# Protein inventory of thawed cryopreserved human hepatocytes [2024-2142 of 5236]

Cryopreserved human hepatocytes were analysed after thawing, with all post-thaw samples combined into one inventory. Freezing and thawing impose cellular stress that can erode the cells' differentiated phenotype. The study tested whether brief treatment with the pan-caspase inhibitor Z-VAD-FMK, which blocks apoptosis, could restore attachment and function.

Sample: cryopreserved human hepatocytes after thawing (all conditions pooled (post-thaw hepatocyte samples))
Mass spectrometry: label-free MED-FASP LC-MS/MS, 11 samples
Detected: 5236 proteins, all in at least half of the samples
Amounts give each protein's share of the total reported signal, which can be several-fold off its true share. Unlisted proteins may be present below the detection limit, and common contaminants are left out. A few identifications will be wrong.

rank,symbol,protein name,share (ppm)
2024,MSRA,Mitochondrial peptide methionine sulfoxide reductase,36
2025,SQLE,Squalene monooxygenase,36
2026,POLR2H,"DNA-directed RNA polymerases I, II, and III subunit RPABC3",36
2027,MVP,Major vault protein,36
2028,YWHAQ,14-3-3 protein theta,36
2029,MAN1A1,"Mannosyl-oligosaccharide 1,2-alpha-mannosidase IA",36
2030,CUTA,Protein CutA,36
2031,NUP153,Nuclear pore complex protein Nup153,36
2032,HMGN4,High mobility group nucleosome-binding domain-containing protein 4,36
2033,TMEM63A,Mechanosensitive cation channel TMEM63A,36
2034,RPS29,Small ribosomal subunit protein uS14,36
2035,FOXRED1,FAD-dependent oxidoreductase domain-containing protein 1,36
2036,MICOS13,MICOS complex subunit MIC13,36
2037,SRRM1,Serine/arginine repetitive matrix protein 1,36
2038,HARS1,"Histidine--tRNA ligase, cytoplasmic",36
2039,MRPS5,Small ribosomal subunit protein uS5m,36
2040,ABHD2,Monoacylglycerol lipase ABHD2,36
2041,PEX1,Peroxisomal ATPase PEX1,36
2042,RAB13,Ras-related protein Rab-13,36
2043,NRAS/HRAS,GTPase NRas,36
2044,CNPY3,Protein canopy homolog 3,36
2045,EIF3G,Eukaryotic translation initiation factor 3 subunit G,36
2046,AIMP1,Aminoacyl tRNA synthase complex-interacting multifunctional protein 1,35
2047,DHRSX,Polyprenol dehydrogenase,35
2048,SPATS2L,SPATS2-like protein,35
2049,RSU1,Ras suppressor protein 1,35
2050,PRKAB2,5'-AMP-activated protein kinase subunit beta-2,35
2051,SLC33A1,Acetyl-coenzyme A transporter 1,35
2052,CLIC1,Chloride intracellular channel protein 1,35
2053,MCAT,"Malonyl-CoA-acyl carrier protein transacylase, mitochondrial",35
2054,IGHA1,Immunoglobulin heavy constant alpha 1,35
2055,PPP4R2,Serine/threonine-protein phosphatase 4 regulatory subunit 2,35
2056,PGM3,Phosphoacetylglucosamine mutase,35
2057,ACYP2,Acylphosphatase-2,35
2058,MRPS14,Small ribosomal subunit protein uS14m,35
2059,SLC39A11,Zinc transporter ZIP11,35
2060,BAIAP2,BAR/IMD domain-containing adapter protein 2,35
2061,SERPINA4,Kallistatin,35
2062,RRS1,Ribosome biogenesis regulatory protein homolog,35
2063,IRGQ,Immunity-related GTPase family Q protein,35
2064,CPSF6,Cleavage and polyadenylation specificity factor subunit 6,35
2065,G3BP2,Ras GTPase-activating protein-binding protein 2,35
2066,MAT2A,S-adenosylmethionine synthase isoform type-2,35
2067,ACOT4,Peroxisomal succinyl-coenzyme A thioesterase,35
2068,HDDC3,"Guanosine-3',5'-bis(diphosphate) 3'-pyrophosphohydrolase MESH1",35
2069,SLC66A2,Solute carrier family 66 member 2,35
2070,PSMB6,Proteasome subunit beta type-6,35
2071,OAS2,2'-5'-oligoadenylate synthase 2,35
2072,PPFIBP1,Liprin-beta-1,35
2073,AGPAT5,1-acyl-sn-glycerol-3-phosphate acyltransferase epsilon,35
2074,C1R,Complement C1r subcomponent,35
2075,HPX,Hemopexin,35
2076,ARPC1B,Actin-related protein 2/3 complex subunit 1B,35
2077,DTYMK,Thymidylate kinase,35
2078,RUSF1,RUS family member 1,34
2079,SLC35A3,UDP-N-acetylglucosamine transporter,34
2080,MRPS22,Small ribosomal subunit protein mS22,34
2081,CA1,Carbonic anhydrase 1,34
2082,RBMXL1,"RNA binding motif protein, X-linked-like-1",34
2083,TAPBP,Tapasin,34
2084,MRPL32,Large ribosomal subunit protein bL32m,34
2085,ISCU,Iron-sulfur cluster assembly enzyme ISCU,34
2086,EIF5B,Eukaryotic translation initiation factor 5B,34
2087,BOK,Bcl-2-related ovarian killer protein,34
2088,MRPL45,Large ribosomal subunit protein mL45,34
2089,LEMD2,LEM domain-containing protein 2,34
2090,NENF,Neudesin,34
2091,ENPEP,Glutamyl aminopeptidase,34
2092,MTIF3,"Translation initiation factor IF-3, mitochondrial",34
2093,CUL5,Cullin-5,34
2094,OSBP,Oxysterol-binding protein 1,33
2095,NCKAP1,Nck-associated protein 1,33
2096,ABCB5,ATP-binding cassette sub-family B member 5,33
2097,GUK1,Guanylate kinase,33
2098,CSNK2A1/CSNK2A3,Casein kinase II subunit alpha,33
2099,ADRM1,Proteasomal ubiquitin receptor ADRM1,33
2100,SNRPA,U1 small nuclear ribonucleoprotein A,33
2101,SNW1,SNW domain-containing protein 1,33
2102,PRCP,Lysosomal Pro-X carboxypeptidase,33
2103,TJP3,Tight junction protein ZO-3,33
2104,CIRBP,Cold-inducible RNA-binding protein,33
2105,RAB27A,Ras-related protein Rab-27A,33
2106,CMC1,COX assembly mitochondrial protein homolog,33
2107,ABHD15,Protein ABHD15,33
2108,PEX6,Peroxisomal ATPase PEX6,33
2109,FLII,Protein flightless-1 homolog,33
2110,SYMPK,Symplekin,33
2111,ARHGEF10L,Rho guanine nucleotide exchange factor 10-like protein,33
2112,TMEM82,Transmembrane protein 82,33
2113,MRPS23,Small ribosomal subunit protein mS23,33
2114,LPP,Lipoma-preferred partner,33
2115,PSMB2,Proteasome subunit beta type-2,33
2116,CPQ,Carboxypeptidase Q,33
2117,CPSF1,Cleavage and polyadenylation specificity factor subunit 1,33
2118,NUP214,Nuclear pore complex protein Nup214,33
2119,SUPT5H,Transcription elongation factor SPT5,33
2120,ARMCX3,Armadillo repeat-containing X-linked protein 3,33
2121,ACTR1B,Beta-centractin,32
2122,SHPK,Sedoheptulokinase,32
2123,VTI1B,Vesicle transport through interaction with t-SNAREs homolog 1B,32
2124,ERMP1,Endoplasmic reticulum metallopeptidase 1,32
2125,SYNE1,Nesprin-1,32
2126,ABCE1,ATP-binding cassette sub-family E member 1,32
2127,CTBP1,C-terminal-binding protein 1,32
2128,PITPNB,Phosphatidylinositol transfer protein beta isoform,32
2129,RELA,Transcription factor p65,32
2130,AGT,Angiotensinogen,32
2131,MTPAP,"Poly(A) RNA polymerase, mitochondrial",32
2132,SP100,Nuclear autoantigen Sp-100,32
2133,CA14,Carbonic anhydrase 14,32
2134,SKP1,S-phase kinase-associated protein 1,32
2135,MRPL23,Large ribosomal subunit protein uL23m,32
2136,HSPH1,Heat shock protein 105 kDa,32
2137,BUB3,Mitotic checkpoint protein BUB3,32
2138,MTPN,Myotrophin,32
2139,MRPL9,Large ribosomal subunit protein bL9m,32
2140,STXBP3,Syntaxin-binding protein 3,32
2141,S100A9,Protein S100-A9,32
2142,GRIPAP1,GRIP1-associated protein 1,32